Mus musculus Rgs19 (Regulator of G-protein signaling 19) [Q9CX84]

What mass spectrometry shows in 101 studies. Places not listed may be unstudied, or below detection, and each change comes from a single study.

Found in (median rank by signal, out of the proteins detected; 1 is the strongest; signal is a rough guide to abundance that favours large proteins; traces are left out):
• bone marrow neutrophils  rank 1200 of 4000 (3 studies, 1100 to 1200)
• blood myeloid cells  rank 1600 of 6000 (1 study)
• liver-recruited macrophages  rank 1400 of 4600 (1 study)
• J774A.1 cells  rank 1700 of 5900 (1 study)
• Hoxb8-derived neutrophils  rank 1400 of 3900 (1 study)
• forearm bone  rank 2100 of 6400 (1 study)
• blood basophils  rank 1600 of 3700 (1 study)
• femur  rank 2100 of 6200 (1 study)
• spinal cord macrophages  rank 2500 of 8400 (1 study)
• synovial fluid  rank 1200 of 2000 (1 study)
• pelvis  rank 2200 of 6100 (1 study)
• RAW264.7 cells  rank 2300 of 6200 (1 study)
• peritoneal macrophages  rank 2500 of 6800 (1 study)
• splenic red pulp macrophages  rank 2400 of 6400 (1 study)
• lung neutrophils  rank 2000 of 4000 (2 studies, 1700 to 2300)
• calvaria  rank 2300 of 4600 (1 study)
• B cells  rank 2900 of 6800 (2 studies, 2800 to 3000)
• lineage-negative bone marrow cells  rank 2300 of 4000 (1 study)
• gonadal white adipocytes  rank 3300 of 7600 (1 study)
• marginal zone B cells  rank 2700 of 4900 (1 study)
• splenic marginal zone B cells  rank 2700 of 4900 (1 study)
• leukemia stem cells  rank 3000 of 6100 (2 studies, 1100 to 5000)
• CD4+ T cells  rank 3400 of 7400 (3 studies, 2900 to 5200)
• T cells  rank 3200 of 6100 (3 studies, 2800 to 3400)
• bone marrow-derived macrophages  rank 3200 of 6300 (6 studies, 970 to 4400)
• bone marrow monocytes  rank 2600 of 4100 (1 study)
• subcutaneous adipose tissue  rank 3900 of 8700 (1 study)
• spleen  rank 3800 of 8100 (5 studies, 3000 to 5200)
• microglia  rank 3600 of 6700 (6 studies, 2800 to 5900)
• blood progenitor cells  rank 4000 of 8300 (1 study)
• dentate gyrus  rank 3000 of 4700 (1 study)
• peritoneal exudate cells  rank 3200 of 4700 (1 study)
• mast cells  rank 3700 of 6600 (1 study)
• subcutaneous white adipose tissue  rank 3900 of 6900 (2 studies, 3000 to 4700)
• striatum  rank 4300 of 8300 (2 studies, 2700 to 6000)
• bone marrow inflammatory monocytes  rank 3900 of 6700 (1 study)
• Ba/F3 cells  rank 3300 of 4900 (1 study)
• visceral adipose tissue  rank 4500 of 8700 (1 study)
• γδT17 cells  rank 3700 of 6100 (1 study)
• AML cells  rank 3600 of 5600 (1 study)
• cultured microglia  rank 4100 of 7000 (1 study)
• spleen B cells  rank 3800 of 5900 (2 studies, 3600 to 4000)
• epididymal white adipose tissue  rank 3800 of 5900 (2 studies, 2700 to 4800)
• liver sinusoidal endothelial cells  rank 4000 of 6500 (1 study)
• thymus  rank 4500 of 7900 (2 studies, 4300 to 4600)
• preosteoclasts  rank 3800 of 5600 (1 study)
• Th17 cells  rank 3900 of 6000 (1 study)
• hippocampus  rank 4000 of 6100 (2 studies, 3200 to 4800)
• lung  rank 5000 of 9400 (2 studies, 3700 to 6300)
• BV-2 cells  rank 4300 of 7100 (2 studies, 3400 to 5300)
• CD8+ T cells  rank 4200 of 6700 (5 studies, 2600 to 4700)
• cytotoxic T cells  rank 4200 of 6700 (4 studies, 3800 to 4400)
• lung fibroblasts  rank 4400 of 7100 (1 study)
• cerebral cortex  rank 4500 of 7500 (2 studies, 3800 to 5200)
• embryonic fibroblasts  rank 4300 of 6400 (6 studies, 3900 to 5400)
• hippocampal neurons  rank 4600 of 7300 (2 studies, 3800 to 5300)
• hematopoietic progenitor cells  rank 4400 of 6600 (1 study)
• liver  rank 5500 of 11000 (1 study)
• activated B cells  rank 4900 of 7800 (2 studies, 4500 to 5400)
• brain  rank 5900 of 9400 (3 studies, 3000 to 7300)
• primary neurons  rank 6300 of 9200 (1 study)

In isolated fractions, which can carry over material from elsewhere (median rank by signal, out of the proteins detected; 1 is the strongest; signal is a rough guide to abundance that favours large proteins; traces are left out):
• T-cell blasts, T-cell immunological synaptosomes  rank 540 of 3300 (1 study)
• splenic dendritic cells, plasma membrane  rank 370 of 1400 (1 study)
• bone marrow neutrophils, neutrophil extracellular traps  rank 1100 of 4600 (1 study)
• bone marrow, membranes  rank 2100 of 8500 (1 study)
• striatum, synaptosomes  rank 2100 of 7800 (1 study)

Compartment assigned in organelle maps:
• plasma membrane  E14TG2a cells

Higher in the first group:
• DSS colitis day 10 vs healthy — decellularized extracellular matrix of colon from mice — 2.2× (n=5)
• day 4 neutrophils vs day 0 progenitors, control cells — neutrophils differentiated from mouse Hoxb8 cells for 4 days vs mouse Hoxb8 cell-derived progenitors, before differentiation — 4.8× (n=3)
• IL-4 vs untreated — cultured primary mouse mast cells — 1.5× (n=4)
• IgE and IL-4 vs untreated — cultured primary mouse mast cells — 1.8× (n=4)
• IL-4 and IL-33 vs untreated — cultured primary mouse mast cells — 1.8× (n=4)
• IgE, IL-4 and IL-33 vs untreated — cultured primary mouse mast cells — 1.8× (n=4)
• Pkp2 conditional knockout vs control — right ventricle of mice — 1.4× (n=5)
• 4 weeks vs 1 week of age — spleen of C57BL/6J mice — 1.8× (n=10)

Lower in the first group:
• LPS + IL-4 stimulation vs naive — primary B cells from mouse lymph nodes, activated in culture — 3.8× (n=3)
• activated vs naive — primary B cells from mouse lymph nodes — 1.8× (n=3)
• anti-CD40 + IL-4 (40 h) vs naive — B cells purified from lymph nodes of adult C57BL/6 mice — 1.8× (n=3)
• anti-IgM (40 h) vs naive — B cells purified from lymph nodes of adult C57BL/6 mice — 2.9× (n=3)
• anti-IgM + anti-CD40 (40 h) vs naive — B cells purified from lymph nodes of adult C57BL/6 mice — 3.5× (n=3)
• anti-IgM + anti-CD40 + IL-4 (40 h) vs naive — B cells purified from lymph nodes of adult C57BL/6 mice — 4.1× (n=3)
• anti-IgM + IL-4 (40 h) vs naive — B cells purified from lymph nodes of adult C57BL/6 mice — 3.6× (n=3)
• 4 weeks vs 1 week of age — brain of C57BL/6J mice — 3.6× (n=9)
• CD3/CD28 activation for 24 h vs non-stimulated, empty vector — primary CD4+ T cells from mice transduced with an empty vector — 1.7× (n=4)
• CD3/CD28 activation for 48 h vs non-stimulated, empty vector — primary CD4+ T cells from mice transduced with an empty vector — 2.6× (n=4)
• Usp30 knockout vs wild type, both restimulated with anti-CD3 for 4.5 h plus cycloheximide — in vitro activated cytotoxic T lymphocytes from mouse, maintained in IL-2 — 1.5× (n=4)
• medium from Atg7 knockout adipocytes vs medium from wild type adipocytes, both on high-fat diet — medium conditioned for 24 h by gonadal white adipose tissue adipocytes from high-fat-diet-fed mice — 2.5× (n=4)
• APP NL-G-F knock-in vs wild type, 12 months old — CD11b-positive microglia isolated from cerebrum of mice — 2.3× (n=3)

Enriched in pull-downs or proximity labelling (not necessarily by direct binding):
• PSD95 intrabody-TurboID vs control TurboID, AppNL-G-F mice, 1 month — biotinylated proteins captured from hippocampal CA1 pyramidal neurons of mice — 2.3× (n=4)

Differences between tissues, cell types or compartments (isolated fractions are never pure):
• MoVes vs small EVs — extracellular vesicles from mouse 4T1 breast cancer cells — 3.6× lower (n=3)
• liver vs brain — Mus musculus — 2× higher (n=2)
• TIS vs parental cell lysate — Mus musculus T-cell blasts — quantified only in CD4 TIS (n=3)
• exosomes vs parental cell lysate — Mus musculus T-cell blasts — quantified only in CD4 exosomes (n=3)

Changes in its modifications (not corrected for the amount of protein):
• S22 and/or S24 and/or S25 phosphorylation (Q9CX84): JAK2 V617F vs wild-type JAK2, both untreated — mouse Ba/F3 pro-B cells expressing JAK2 — 2.8× lower (n=4)
• S65 phosphorylation (Q9CX84): 32 °C vs 37 °C, both in 350 mOsm/l medium — quiescent primary lung fibroblasts from mice, grown to confluence in culture — 3.4× lower (n=2)